Small molecules in human spot urine (reversed-phase LC-MS, positive mode, early eluting)

Mid-stream morning spot urine was collected from adult volunteers who were not fasting. This reference condition had no preservative and was snap-frozen in liquid nitrogen straight after a brief low-speed spin, with no refrigeration or freeze-thaw. Compounds were profiled by untargeted reversed-phase LC-MS in positive ion mode, in the fraction that elutes early.

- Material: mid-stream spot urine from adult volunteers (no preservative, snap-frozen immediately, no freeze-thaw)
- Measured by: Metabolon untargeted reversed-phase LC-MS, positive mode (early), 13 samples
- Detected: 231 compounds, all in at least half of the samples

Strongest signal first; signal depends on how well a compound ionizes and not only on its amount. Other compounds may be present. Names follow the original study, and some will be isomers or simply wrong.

Compound	Detected in
Urea	13/13
Creatinine	13/13
Hippuric acid	13/13
Trigonelline	13/13
Carnitine	13/13
Stachydrine	13/13
Glutamine	13/13
Phenylacetylglutamine	13/13
Betaine	13/13
CAR 2:0	13/13
ADMA or SDMA	13/13
Phosphate	13/13
Trimethylamine N-oxide	13/13
N6,N6,N6-Trimethyllysine	13/13
1-Methylnicotinamide	13/13
7-Methylguanine	13/13
Pyroglutamine (tentative)	13/13
Creatine	13/13
Phenylalanine	13/13
Glycine	13/13
Lysine	13/13
5-(Trimethylammonio)pentanoic acid	13/13
Threonine	13/13
Tryptophan	13/13
Choline	13/13
Serine	13/13
CAR 4:0	13/13
Asparagine	13/13
Alanine	13/13
4-Acetamidobutanoic acid	13/13
Guanidoacetic acid	13/13
Imidazolelactic acid	13/13
N-Acetylputrescine	13/13
1-Methyladenosine	13/13
3-(Cystein-S-yl)acetaminophen (tentative)	13/13
N-Acetylarginine	13/13
Leucine	13/13
7-Methylxanthine	13/13
Cystine	13/13
3-Aminoisobutyric acid	13/13
Tyrosine	13/13
4-Guanidinobutanoic acid	13/13
Kynurenic acid	13/13
Dimethylglycine	13/13
Hypoxanthine	13/13
S-Methylcysteine sulfoxide	13/13
Theobromine	13/13
Piperidine	13/13
Caffeine	13/13
CAR 5:0;DC	13/13
Valine	13/13
N-Acetylglucosamine or N-Acetylgalactosamine	13/13
Ascorbic acid	13/13
Arginine	13/13
Isoleucine	13/13
N1-Acetylspermidine or N8-Acetylspermidine	13/13
N-Acetylalliin	13/13
Methionine	13/13
N-Acetylthreonine	13/13
N-Acetylneuraminic acid	13/13
CAR 3:0	13/13
Argininic acid (tentative)	13/13
Xanthine	13/13
N2,N2-Dimethylguanosine	13/13
Glutamic acid	13/13
gamma-Carboxyglutamic acid	13/13
Isocitric acid	13/13
CAR 5:0	13/13
Ectoine	13/13
Succinylglutamine	13/13
Tryptophan betaine	13/13
3-Methylglutarylcarnitine	13/13
Urocanic acid	13/13
Indoleacetic acid	13/13
N-Acetylglutamine	13/13
Proline	13/13
Tiglylglycine	13/13
Carnosine	13/13
Homostachydrine (tentative)	13/13
Deoxycarnitine	13/13
Lanthionine	13/13
trans-4-Hydroxyproline	13/13
1-Methylimidazoleacetic acid	13/13
cis-Aconitic acid	13/13
Tiglylcarnitine	13/13
Cysteine	13/13
Quinolinic acid	13/13
gamma-Glutamylvaline	13/13
N-Methyl-GABA	13/13
2-Piperidinone	13/13
Succinylcarnitine	13/13
CAR 6:0;DC	13/13
3-Ureidopropionic acid	13/13
N-Acetylglutamic acid	13/13
N-Methylproline	13/13
C-Glycosyltryptophan	13/13
Imidazolepropionic acid	13/13
1-Methyluric acid	13/13
Glycerophosphocholine	13/13
allo-Threonine	13/13
3-Hydroxyanthranilic acid	13/13
Citrulline	13/13
Ornithine	13/13
Formiminoglutamic acid	13/13
5'-Methylthioadenosine	13/13
Cotinine	13/13
2,3-Dihydroxypyridine	13/13
CAR 8:0;DC	13/13
Pimeloylcarnitine or 3-Methyladipoylcarnitine	13/13
2'-O-Methylcytidine	13/13
2-Furoylcarnitine	13/13
CAR 4:0;DC	13/13
Methylsuccinoylcarnitine	13/13
4-Hydroxyphenylacetoylcarnitine	13/13
Picolinic acid	13/13
1-Methyladenine	13/13
Adenosine	13/13
Pipecolic acid	13/13
2-Oxo-1-pyrrolidinepropionic acid	13/13
Pseudoephedrine	13/13
2-Methylserine	13/13
cis-Urocanic acid	13/13
Phosphocholine	13/13
Pyridoxal	13/13
Fucose	13/13
Kynurenine	13/13
Methionine sulfoxide	13/13
5-Aminovaleric acid	13/13
gamma-Glutamylthreonine	13/13
N-Acetylproline	13/13
Methionine sulfone	13/13
Prolylglycine	13/13
beta-Alanine	13/13
Phosphoethanolamine	13/13
3-Hydroxybutyrylcarnitine	13/13
S-Adenosylmethionine	13/13
3-Hydroxyphenylacetylcarnitine	13/13
gamma-Glutamylisoleucine (tentative)	13/13
Methylguanidine	13/13
N-Acetylglucosaminylasparagine	13/13
5-Hydroxylysine	13/13
N-Acetylcadaverine	13/13
3-Methylcytidine	13/13
Glycerol 3-phosphate	13/13
Hydroxycotinine	13/13
Cystathionine	13/13
N-Methylleucine	13/13
Argininosuccinic acid	13/13
1-Methylhypoxanthine	13/13
Benzoylcarnitine (tentative)	13/13
Guanine	13/13
1-Methylguanosine	13/13
3-Methylcrotonylglycine	13/13
Homoarginine	13/13
2-Hydroxyglutaric acid	13/13
Phenylacetylhistidine	13/13
beta-Guanidinopropionic acid	13/13
Aspartic acid	13/13
gamma-Glutamylglycine	13/13
N6-Carbamoylthreonyladenosine	13/13
Nicotinamide	13/13
3-Methoxytyrosine	13/13
N-Acetylhistamine	13/13
N-Acetylaspartylglutamic acid	13/13
Thiamine	13/13
N6-Carboxymethyllysine	13/13
Oxindole	13/13
CAR 9:0;DiC	13/13
Tyramine	13/13
trans-Aconitic acid	13/13
Nicotinamide N-oxide	13/13
1-Methylhistamine	13/13
Cysteinylglycine	13/13
Nicotinamide riboside	13/13
m-Tyramine	13/13
N-Acetylglycine	13/13
Riboflavin	13/13
Dopamine	13/13
7,8-Dihydroneopterin	13/13
N1,N12-Diacetylspermine	13/13
4-Hydroxypyridine	13/13
N2,N2-Dimethylguanine	13/13
Carboxyethyl-GABA	13/13
S-Carboxymethylcysteine	13/13
gamma-Glutamylphenylalanine	13/13
Adenine	13/13
Pterin	13/13
Nicotine	13/13
Thioproline	13/13
3-Hydroxykynurenine	13/13
1-Aminocyclopropanecarboxylic acid	13/13
S-Methylcysteine	13/13
Methylurea	13/13
Cytidine	13/13
Sarcosine	13/13
Glycerophosphoserine (tentative)	13/13
CAR 6:0	13/13
gamma-Glutamylleucine	13/13
gamma-Glutamylhistidine	13/13
Phenylacetylcarnitine	13/13
Phe-Gly	13/13
N-Acetylmethionine sulfoxide	13/13
Neopterin	13/13
Levulinic acid	13/13
Tryptamine	13/13
N-alpha-Acetylornithine	13/13
Dihydrouracil	13/13
Pyridoxamine	13/13
3-Methoxytyramine	13/13
S-Methylmethionine	13/13
Cytosine	13/13
Anthranilic acid	13/13
gamma-Glutamyl-epsilon-lysine	13/13
Nicotinic acid riboside	13/13
Serotonin	13/13
Methyl indole-3-acetate	13/13
N6-Methyladenosine	12/13
Glycerophosphoinositol (tentative)	13/13
7-Methyluric acid	13/13
Metronidazole	13/13
Deoxyadenosine	13/13
Dimethyl sulfone	12/13
Ethanolamine	13/13
3-Phosphoglyceric acid	13/13
Valylleucine	13/13
Isoxanthopterin	13/13
Putrescine	13/13
Sulforaphane-cysteine	13/13
gamma-Glutamylglutamine	12/13
7-Methylguanosine	13/13
Spermidine	13/13

Urea and creatinine lead the list, followed by hippuric acid, trigonelline, carnitine and stachydrine, which is what human urine usually looks like in this kind of assay. Several entries are drugs or their metabolites, such as O-desmethylvenlafaxine, an acetaminophen adduct, pseudoephedrine and metronidazole. They reflect the medicines some volunteers took, not normal urine chemistry.